ndufv1 NADH dehydrogenase [ubiquinone] flavoprotein 1, mitochondrial in Xenopus tropicalis [A0A6I8QDQ7]

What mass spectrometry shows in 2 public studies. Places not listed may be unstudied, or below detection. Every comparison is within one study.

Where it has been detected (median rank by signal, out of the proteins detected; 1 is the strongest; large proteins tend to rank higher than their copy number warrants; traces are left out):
embryo  rank 200 of 1900 (1 study)
toe tip with claw  rank 1300 of 2100 (1 study)
toe tip  rank 1500 of 2300 (1 study)